aroC, Chorismate synthase in Helicobacter pylori

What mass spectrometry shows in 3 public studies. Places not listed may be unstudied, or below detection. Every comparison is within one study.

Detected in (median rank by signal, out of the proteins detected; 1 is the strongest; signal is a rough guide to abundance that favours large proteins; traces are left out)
* cultured cells	no. 1000 of 1900 (2 studies, 690 to 1400)

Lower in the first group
* trypsin shaving vs no trypsin, 20 min, unfixed cells — shaving supernatant of live Helicobacter pylori strain J99 cells — 1.8× (n=4)
* trypsin shaving vs no trypsin, 30 min, unfixed cells — shaving supernatant of live Helicobacter pylori strain J99 cells — 1.8× (n=4)